Diosgenin

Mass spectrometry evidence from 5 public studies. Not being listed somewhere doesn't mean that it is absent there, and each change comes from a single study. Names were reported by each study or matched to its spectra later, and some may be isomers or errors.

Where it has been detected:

  plant tissue (Dioscorea bulbifera); 1 study
  blood serum (Mus musculus); 1 study
  plant tissue (Solanum nigrum); 1 study
  herbarium specimen (Solanum pseudoquina); 1 study
  herbarium specimen (Solanum swartzianum); 1 study
  feces (microbial community with Mus musculus); 1 study

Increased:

  fasting for 4 hours vs fed ad libitum — whole Caenorhabditis elegans worms — 1.6x (n=3)